Proteome of cultured bovine ovarian granulosa cells under control transfection (1 to 343 of 4118)

Granulosa cells surround the oocyte in ovarian follicles and support its growth through hormone production and metabolic coupling. Here, cultured bovine granulosa cells served as the control arm of an experiment in which other cells were transfected to overexpress SIRT5, a mitochondrial sirtuin that removes succinyl groups from lysines on enzymes such as the TCA-cycle protein SUCLG2. Cells from several cultures were pooled before digestion and label-free LC-MS/MS.

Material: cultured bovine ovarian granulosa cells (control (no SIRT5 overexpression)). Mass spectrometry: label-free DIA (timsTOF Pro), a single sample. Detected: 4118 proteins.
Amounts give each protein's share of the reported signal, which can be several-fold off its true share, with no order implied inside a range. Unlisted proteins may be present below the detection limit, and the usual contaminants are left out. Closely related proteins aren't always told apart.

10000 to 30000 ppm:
symbol,accession,name
ACTB,P60712,"Actin, cytoplasmic 1"

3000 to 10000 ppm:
gene,accession,protein
ACTA2,P62739,"Actin, aortic smooth muscle"
ACTG1,P63258,"Actin, cytoplasmic 2"
ACTN4,A5D7D1,Alpha-actinin-4
ANXA1,P46193,Annexin A1
ANXA2,P04272,Annexin A2
ENO1,Q9XSJ4,Alpha-enolase
H2AC20,A1A4R1,Histone H2A type 2-C
H3-3A,P68432,Histone H3.1
HSP90B1,Q95M18,Endoplasmin
HSPA8,P19120,Heat shock cognate 71 kDa protein
HSPB1,Q3T149,Heat shock protein beta-1
LGALS1,P11116,Galectin-1
LOC100141266,F2Z4C1,Tubulin alpha chain
MDH2,Q32LG3,"Malate dehydrogenase, mitochondrial"
P4HB,P05307,Protein disulfide-isomerase
PPIA,P62935,Peptidyl-prolyl cis-trans isomerase A
PRDX6,O77834,Peroxiredoxin-6
RPS18,Q3T0R1,Small ribosomal subunit protein uS13
RPS27A,P62992,Ubiquitin-ribosomal protein eS31 fusion protein
SERPINH1,Q2KJH6,Serpin H1
SLC25A6,P32007,ADP/ATP translocase 3
TAGLN,Q9TS87,Transgelin
TUBB4B,Q3MHM5,Tubulin beta-4B chain
TXNDC5,A0A3Q1LUG9,Thioredoxin domain-containing protein 5
VIM,P48616,Vimentin

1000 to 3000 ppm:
symbol,accession,description
A0A3Q1M4X8,A0A3Q1M4X8,
ACADVL,P48818,"Very long-chain specific acyl-CoA dehydrogenase, mitochondrial"
ACAT1,Q29RZ0,"Acetyl-CoA acetyltransferase, mitochondrial"
ACO2,P20004,"Aconitate hydratase, mitochondrial"
ACTN1,A0A3Q1MPS4,Actinin alpha 1
AHCY,Q3MHL4,Adenosylhomocysteinase
AKR1A1,Q3ZCJ2,Aldo-keto reductase family 1 member A1
ALDOA,A6QLL8,Fructose-bisphosphate aldolase
ANXA5,P81287,Annexin A5
ANXA6,P79134,Annexin A6
ARF4,Q3SZF2,ADP-ribosylation factor 4
ARHGDIA,P19803,Rho GDP-dissociation inhibitor 1
ARPC2,Q3MHR7,Actin-related protein 2/3 complex subunit 2
ASRGL1,Q32LE5,Isoaspartyl peptidase/L-asparaginase
ATP1A1,Q08DA1,Sodium/potassium-transporting ATPase subunit alpha-1
ATP5F1A,P19483,"ATP synthase F(1) complex subunit alpha, mitochondrial"
ATP5F1B,P00829,"ATP synthase F(1) complex catalytic subunit beta, mitochondrial"
BCL2L13,F1MNK0,BCL2 like 13
CALD1,A0A3Q1LTX4,Caldesmon 1
CAPG,Q865V6,Macrophage-capping protein
CCT2,Q3ZBH0,T-complex protein 1 subunit beta
CCT3,Q3T0K2,T-complex protein 1 subunit gamma
CCT6A,Q3MHL7,T-complex protein 1 subunit zeta
CKAP4,F1ME65,Cytoskeleton associated protein 4
CLIC1,Q5E9B7,Chloride intracellular channel protein 1
CLTA,P04973,Clathrin light chain A
CLTC,P49951,Clathrin heavy chain 1
CNN1,Q2HJ38,Calponin-1
COL12A1,F1N401,Collagen alpha-1(XII) chain
COL1A2,P02465,Collagen alpha-2(I) chain
COL3A1,Q08E14,Collagen type III alpha 1 chain
COLGALT1,A5PK45,Procollagen galactosyltransferase 1
CRYAB,P02510,Alpha-crystallin B chain
CS,Q29RK1,"Citrate synthase, mitochondrial"
CTSD,A0A3Q1M3Z5,Cathepsin D
DBN1,A0A3S5ZP47,Drebrin
DDOST,A6QPY0,Dolichyl-diphosphooligosaccharide--protein glycosyltransferase 48 kDa subunit
DDX39A,Q5E970,Spliceosome RNA helicase DDX39B
DPYSL3,A7MBI5,DPYSL3 protein
EEF1A1,P68103,Elongation factor 1-alpha 1
EEF2,Q3SYU2,Elongation factor 2
EIF4A2,Q3SZ65,Eukaryotic initiation factor 4A-II
FKBP10,Q2HJ89,Peptidyl-prolyl cis-trans isomerase FKBP10
FLNA,F1N169,Filamin A
FLNB,A0A3Q1M0Y7,Filamin B
FLNC,A0A3Q1LV98,Filamin C
FSCN1,Q3MHK9,Fascin
GAPDH,P10096,Glyceraldehyde-3-phosphate dehydrogenase
GDI2,P50397,Rab GDP dissociation inhibitor beta
GNG2,P63212,Guanine nucleotide-binding protein G(I)/G(S)/G(O) subunit gamma-2
GOT2,P12344,"Aspartate aminotransferase, mitochondrial"
GPI,Q3ZBD7,Glucose-6-phosphate isomerase
GSN,Q3SX14,Gelsolin
H1-3/H1-2,A7MAZ5,Histone H1.3
H2BC12,P62808,Histone H2B type 1
HDGFL3,E1BHR3,HDGF like 3
HNRNPA1,P09867,Heterogeneous nuclear ribonucleoprotein A1
HNRNPA2B1,Q2HJ60,Heterogeneous nuclear ribonucleoproteins A2/B1
HNRNPH1,A0A3Q1MIM4,Heteroous nuclear ribonucleoprotein H1
HNRNPK,Q3T0D0,Heterogeneous nuclear ribonucleoprotein K
HNRNPM,A0A3Q1MJD5,Heterogeneous nuclear ribonucleoprotein M
HNRNPU,A2VDN7,Heterogeneous nuclear ribonucleoprotein U
HSP90AA1,Q76LV2,Heat shock protein HSP 90-alpha
HSP90AB1,Q76LV1,Heat shock protein HSP 90-beta
HSPA5,Q0VCX2,Endoplasmic reticulum chaperone BiP
HSPA9,Q3ZCH0,"Stress-70 protein, mitochondrial"
HSPD1,F1MUZ9,"60 kDa heat shock protein, mitochondrial"
IDH2,Q04467,"Isocitrate dehydrogenase [NADP], mitochondrial"
IDH3A,A0A3Q1MLP3,"Isocitrate dehydrogenase [NAD] subunit alpha, mitochondrial"
IPO5,A0A3Q1LV36,Importin 5
IQGAP1,A0A3Q1MIB0,Ras GTPase-activating-like protein IQGAP1
LAMP2,G3MXJ5,Lysosome-associated membrane glycoprotein 2
LDHA,P19858,L-lactate dehydrogenase A chain
LDHB,Q5E9B1,L-lactate dehydrogenase B chain
LMNA,F1MYG5,Prelamin-A/C
MATR3,F1MXI4,Matrin-3
MDH1,Q3T145,"Malate dehydrogenase, cytoplasmic"
MYH10,Q27991,Myosin-10
MYH11,A0A3Q1MG42,Myosin-11
MYH9,F1MQ37,Myosin-9
MYL6,P60661,Myosin light polypeptide 6
NME1-2,P52175,Nucleoside diphosphate kinase A 2
NME2,Q3T0Q4,Nucleoside diphosphate kinase B
OAT,Q3ZCF5,"Ornithine aminotransferase, mitochondrial"
P62803,P62803,Histone H4
PCBP2,A0A3Q1LX34,Poly(rC) binding protein 2
PDIA3,A5D7E8,Protein disulfide-isomerase
PDIA4,Q29RV1,Protein disulfide-isomerase A4
PDIA6,F6QH94,Protein disulfide-isomerase A6
PDLIM1,A6H7E3,PDZ and LIM domain 1
PFN1,P02584,Profilin-1
PGAM1,Q3SZ62,Phosphoglycerate mutase 1
PGK1,Q3T0P6,Phosphoglycerate kinase 1
PKM,A5D984,Pyruvate kinase
PLEC,E1BF59,Plectin
PLOD2,A7MB83,"Procollagen-lysine,2-oxoglutarate 5-dioxygenase 2"
PLS3,A7E3Q8,Plastin-3
PPIB,P80311,Peptidyl-prolyl cis-trans isomerase B
PPP1CC,P61287,Serine/threonine-protein phosphatase PP1-gamma catalytic subunit
PRDX1,Q5E947,Peroxiredoxin-1
PRDX2,Q9BGI3,Peroxiredoxin-2
PRPF8,A7Z025,Pre-mRNA-processing-splicing factor 8
PTBP1,Q8WN55,Polypyrimidine tract-binding protein 1
PYGL,Q0VCM4,"Glycogen phosphorylase, liver form"
RAB1B,Q2HJH2,Ras-related protein Rab-1B
RAB7A,F1MJQ1,Ras-related protein Rab-7a
RAN,Q3T054,GTP-binding nuclear protein Ran
RDX,Q32LP2,Radixin
RPL10,Q9XSI3,Large ribosomal subunit protein uL16
RPL12,P61284,Large ribosomal subunit protein uL11
RPL23,Q3T057,Large ribosomal subunit protein uL14
RPL3,P39872,Large ribosomal subunit protein uL3
RPL31,Q56JX3,Large ribosomal subunit protein eL31
RPL32,Q3SZQ6,Large ribosomal subunit protein eL32
RPL36A,Q3SZ59,Large ribosomal subunit protein eL42
RPL4,Q58DW0,Large ribosomal subunit protein uL4
RPL5,Q58DW5,Large ribosomal subunit protein uL18
RPL6,Q58DQ3,Large ribosomal subunit protein eL6
RPL7,Q58DT1,Large ribosomal subunit protein uL30
RPL7A,Q2TBQ5,Large ribosomal subunit protein eL8
RPL8,Q3T0S6,Large ribosomal subunit protein uL2
RPLP1,Q56K14,Large ribosomal subunit protein P1
RPN1,A3KN04,Dolichyl-diphosphooligosaccharide--protein glycosyltransferase subunit 1
RPN2,Q3SZI6,Dolichyl-diphosphooligosaccharide--protein glycosyltransferase subunit 2
RPS10,Q3T0F4,Small ribosomal subunit protein eS10
RPS11,Q3T0V4,Small ribosomal subunit protein uS17
RPS12,Q76I81,Small ribosomal subunit protein eS12
RPS16,Q3T0X6,Small ribosomal subunit protein uS9
RPS3,Q3T169,Small ribosomal subunit protein uS3
RPS4Y1,A2VE06,40S ribosomal protein S4
RPS7,A6H769,Small ribosomal subunit protein eS7
RPS9,A6QLG5,Small ribosomal subunit protein uS4
RPSA,P26452,Small ribosomal subunit protein uS2
RSU1,Q5E9C0,Ras suppressor protein 1
S100A10,P60902,Protein S100-A10
SLC25A4,P02722,ADP/ATP translocase 1
SOD1,P00442,Superoxide dismutase [Cu-Zn]
SPARC,P13213,SPARC
SUCLG1,Q58DR8,"Succinate--CoA ligase [ADP/GDP-forming] subunit alpha, mitochondrial"
SURF4,A7YY49,Surfeit locus protein 4
TAGLN2,Q5E9F5,Transgelin-2
TARS1,Q3ZBV8,"Threonine--tRNA ligase 1, cytoplasmic"
TLN1,A0A3Q1MLQ7,Talin 1
TPI1,Q5E956,Triosephosphate isomerase
TPM1,Q5KR49,Tropomyosin alpha-1 chain
TPM4,F6QQ60,Tropomyosin alpha-4 chain
TUBB2B,Q6B856,Tubulin beta-2B chain
TUBB5,Q2KJD0,Tubulin beta-5 chain
VCL,F1N789,Vinculin
VCP,Q3ZBT1,Transitional endoplasmic reticulum ATPase
VDAC2,P68002,Non-selective voltage-gated ion channel VDAC2
WDR1,Q2KJH4,WD repeat-containing protein 1
YBX1,P67808,Y-box-binding protein 1
YWHAE,P62261,14-3-3 protein epsilon
YWHAQ,Q3SZI4,14-3-3 protein theta
YWHAZ,P63103,14-3-3 protein zeta/delta
ZYX,Q08DQ6,Zyxin

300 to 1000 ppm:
gene_name,protein_id,protein_name
A0A0A0MPA0,A0A0A0MPA0,
A0A3Q1LIR5,A0A3Q1LIR5,
A0A3Q1MUD4,A0A3Q1MUD4,
ABRACL,Q3ZBN0,Costars family protein ABRACL
ACTR1A,A0A3Q1MF86,Actin related protein 1B
ACTR3,P61157,Actin-related protein 3
AHNAK,A0A3Q1NE82,AHNAK nucleoprotein
AKR1B1,A0A493UA87,Aldo-keto reductase family 1 member B1
ALDH18A1,Q2KJH7,Delta-1-pyrroline-5-carboxylate synthase
AMACR,F1MCN8,Solute carrier family 45 member 2
ANXA4,P13214,Annexin A4
AP2A1,A0A3Q1LVF9,AP-2 complex subunit alpha
ARHGAP1,F6RWK1,Rho GTPase activating protein 1
ATIC,Q0VCK0,Bifunctional purine biosynthesis protein ATIC
ATP5MF,Q28851,"ATP synthase F(0) complex subunit f, mitochondrial"
ATP5MG,Q28852,"ATP synthase F(0) complex subunit g, mitochondrial"
ATP5PD,P13620,"ATP synthase peripheral stalk subunit d, mitochondrial"
BCAP31,Q5E9F1,B-cell receptor-associated protein
CALM,P62157,Calmodulin
CALR,P52193,Calreticulin
CANX,A7Z066,Calnexin
CAP1,A6QLB7,Adenylyl cyclase-associated protein
CAPN1,Q27970,Calpain-1 catalytic subunit
CAPN2,Q27971,Calpain-2 catalytic subunit
CAPNS1,P13135,Calpain small subunit 1
CAPZA1,A4FUA8,F-actin-capping protein subunit alpha-1
CCT4,F1N0E5,T-complex protein 1 subunit delta
CCT5,F1MWD3,T-complex protein 1 subunit epsilon
CCT8,Q3ZCI9,T-complex protein 1 subunit theta
CFL1,Q5E9F7,Cofilin-1
COL1A1,P02453,Collagen alpha-1(I) chain
COL5A1,G3MZI7,Collagen type V alpha 1 chain
CPNE2,F1MS45,Copine-2
CSE1L,A5D785,Exportin-2
CSRP1,Q3MHY1,Cysteine and glycine-rich protein 1
CSRP3,Q4U0T9,Cysteine and glycine-rich protein 3
CYB5R3,P07514,NADH-cytochrome b5 reductase 3
CYC1,P00125,"Cytochrome c1, heme protein, mitochondrial"
CYCS,P62894,Cytochrome c
DAD1,Q5E9C2,Dolichyl-diphosphooligosaccharide--protein glycosyltransferase subunit DAD1
DCTN2,Q3ZCF0,Dynactin subunit 2
DDAH1,P56965,"N(G),N(G)-dimethylarginine dimethylaminohydrolase 1"
DDX39B,Q3T147,Spliceosome RNA helicase DDX39B
DDX3X,G3MWJ8,RNA helicase
DDX5,A0A3Q1M155,Probable ATP-dependent RNA helicase DDX5
DSTN,Q5E9D5,Destrin
DYNC1H1,E1BDX8,Cytoplasmic dynein 1 heavy chain 1
DYNLL1,P61285,"Dynein light chain 1, cytoplasmic"
EEF1D,A5D989,Elongation factor 1-delta
EEF1G,Q3SZV3,Elongation factor 1-gamma
EIF2S1,P68102,Eukaryotic translation initiation factor 2 subunit 1
EIF3B,A7MB16,Eukaryotic translation initiation factor 3 subunit B
ELOC,Q2KII4,Elongin-C
ERGIC1,F6QNX4,Endoplasmic reticulum-Golgi intermediate compartment protein
ESYT1,A0JN43,Extended synaptotagmin-1
ETFA,F1MWR3,Electron transfer flavoprotein subunit alpha
EZR,P31976,Ezrin
F1MQ21,F1MQ21,
F6QEU6,F6QEU6,
FASN,F1N647,Fatty acid synthase
FKBP9,Q2KJC8,Peptidyl-prolyl cis-trans isomerase FKBP9
G6PD,A0A3Q1MM55,Glucose-6-phosphate 1-dehydrogenase
GANAB,A0A3Q1LZU8,Neutral alpha-glucosidase AB
GARS1,A5D7A2,Glycine--tRNA ligase
GLUD1,A0A140T871,"Glutamate dehydrogenase 1, mitochondrial"
GNB2,P11017,Guanine nucleotide-binding protein G(I)/G(S)/G(T) subunit beta-2
GSTP1,P28801,Glutathione S-transferase P
H2AZ1/H2AZ2,P0C0S4,Histone H2A.Z
HADHB,O46629,"Trifunctional enzyme subunit beta, mitochondrial"
HMGB1,P10103,High mobility group protein B1
HNRNPA3,E1BEG2,Heterogeneous nuclear ribonucleoprotein A3
HNRNPDL,A0A3Q1NLI5,Heterogeneous nuclear ribonucleoprotein D-like
HNRNPL,E1BIB4,Heteroous nuclear ribonucleoprotein L
HNRNPR,A3KMV6,HNRNPR protein
HNRNPUL2,E1BNQ9,Heterogeneous nuclear ribonucleoprotein U-like protein 2
HSPA4,E1BBY7,Heat shock 70 kDa protein 4
HSPE1,P61603,"10 kDa heat shock protein, mitochondrial"
HYOU1,A0A3Q1M930,Hypoxia up-regulated protein 1
IDH1,A0A140T8A5,Isocitrate dehydrogenase [NADP]
ILF3,A0A3Q1LQQ5,Interleukin enhancer binding factor 3
ITGAV,P80746,Integrin alpha-V
ITGB1,P53712,Integrin beta-1
KPNB1,E1BFV0,Importin subunit beta-1
LGALS3BP,A7E3W2,Galectin-3-binding protein
LIMA1,E1BDU8,LIM domain and actin binding 1
LRRC59,Q5E9X4,Leucine-rich repeat-containing protein 59
MSN,Q2HJ49,Moesin
MVP,F1MNN6,Major vault protein
MYL12B/MYL9,A4IF97,Myosin regulatory light chain 12B
MYO1D,F1MJ56,Unconventional myosin-Id
NACA,Q5E9A1,Nascent polypeptide-associated complex subunit alpha
NAGA,Q58DH9,Alpha-N-acetylgalactosaminidase
NAP1L1,A6H767,Nucleosome assembly protein 1-like 1
NARS,Q2KJG3,"Asparagine--tRNA ligase, cytoplasmic"
NNT,P11024,"NAD(P) transhydrogenase, mitochondrial"
OSTC,Q2KID7,Oligosaccharyltransferase complex subunit OSTC
P4HA1,Q1RMU3,Prolyl 4-hydroxylase subunit alpha-1
P4HA2,F1MJQ4,procollagen-proline 4-dioxygenase
P81947,P81947,Tubulin alpha-1B chain
PAFAH1B2P68402,P68401,Platelet-activating factor acetylhydrolase IB subunit alpha2
PCBP1,Q5E9A3,Poly(rC)-binding protein 1
PDLIM5,A0A3Q1MJ74,PDZ and LIM domain 5
PEBP1,P13696,Phosphatidylethanolamine-binding protein 1
PGD,A0A3S5ZPM3,"6-phosphogluconate dehydrogenase, decarboxylating"
PHB1,Q3T165,Prohibitin 1
PLBD2,Q2KIY5,Putative phospholipase B-like 2
PPP2R1A,Q32PI5,Serine/threonine-protein phosphatase 2A 65 kDa regulatory subunit A alpha isoform
PRDX4,Q9BGI2,Peroxiredoxin-4
PRMT1,F6RFE5,type I protein arginine methyltransferase
PSMC2,Q5E9F9,26S proteasome regulatory subunit 7
PSMC3,F1MWE0,"Proteasome 26S subunit, ATPase 3"
PSMD11,Q2KI42,26S proteasome non-ATPase regulatory subunit 11
RACK1,P63243,Small ribosomal subunit protein RACK1
RARS1,A7YW98,"Arginine--tRNA ligase, cytoplasmic"
RBM3,F6RBQ9,RNA binding motif protein 3
RNH1,Q3SZN8,Ribonuclease inhibitor
RPL10A,Q5E9E6,Large ribosomal subunit protein uL1
RPL11,Q3T087,Large ribosomal subunit protein uL5
RPL15,Q5EAD6,Large ribosomal subunit protein eL15
RPL17,Q3T025,Large ribosomal subunit protein uL22
RPL18,Q5E973,Large ribosomal subunit protein eL18
RPL18A,Q3T003,Large ribosomal subunit protein eL20
RPL19,Q3T0W9,Large ribosomal subunit protein eL19
RPL27,P61356,Large ribosomal subunit protein eL27
RPL27A,Q56K03,Large ribosomal subunit protein uL15
RPL28,Q3T0L7,Large ribosomal subunit protein eL28
RPL30,Q3T0D5,Large ribosomal subunit protein eL30
RPS14,A0A3Q1MCJ7,Small ribosomal subunit protein uS11
RPS15,Q56K10,Small ribosomal subunit protein uS19
RPS19,Q32PD5,Small ribosomal subunit protein eS19
RPS20,Q3ZBH8,Small ribosomal subunit protein uS10
RPS23,Q3T199,Small ribosomal subunit protein uS12
RPS25,Q56JX5,Small ribosomal subunit protein eS25
RPS3A,Q56JV9,Small ribosomal subunit protein eS1
SEC23A,A2VDL8,Protein transport protein Sec23A
SERPINB5,A0A3Q1MA07,Serpin B5
SFXN1,Q5E9M8,Sideroflexin-1
SHMT2,Q3SZ20,"Serine hydroxymethyltransferase, mitochondrial"
SLC25A3,P12234,Solute carrier family 25 member 3
SNRPD3,F1MZ00,Small nuclear ribonucleoprotein Sm D3
SPTAN1,A0A3Q1M8L3,"Spectrin alpha, non-erythrocytic 1"
STIM1,Q58CP9,Stromal interaction molecule 1
STIP1,Q3ZBZ8,Stress-induced-phosphoprotein 1
TCP1,Q32L40,T-complex protein 1 subunit alpha
TMED10,Q5E971,Transmembrane emp24 domain-containing protein 10
TMED9,Q3T133,Transmembrane emp24 domain-containing protein 9
TMOD3,A0A3Q1LL62,Tropomodulin 3
TPM2,Q5KR48,Tropomyosin beta chain
TPM3,Q5KR47,Tropomyosin alpha-3 chain
TWF1,Q56JV6,Twinfilin-1
TXN,O97680,Thioredoxin
TXNRD1,O62768,"Thioredoxin reductase 1, cytoplasmic"
UBA1,A3KMV5,Ubiquitin-like modifier-activating enzyme 1
UBE2V1,Q3SZ52,Ubiquitin-conjugating enzyme E2 variant 1
UQCRC2,P23004,"Cytochrome b-c1 complex subunit 2, mitochondrial"
UQCRFS1,P13272,"Cytochrome b-c1 complex subunit Rieske, mitochondrial"
USO1,P41541,General vesicular transport factor p115
VARS1,E1BLV6,Valine--tRNA ligase
VAT1,F1MUP9,Synaptic vesicle membrane protein VAT-1 homolog
YWHAG,A7Z057,Tyrosine 3-monooxygenase/tryptophan 5-monooxygenase activation protein gamma

The most abundant proteins are cytoskeletal, including cytoplasmic actins, vimentin, tubulins and alpha-actinin-4. Smooth-muscle actin (ACTA2) and transgelin also rank high, which fits granulosa cells that flatten and take on a contractile, fibroblast-like shape in culture. ER folding factors such as P4HB, endoplasmin, BiP and the collagen chaperone SERPINH1 are prominent too.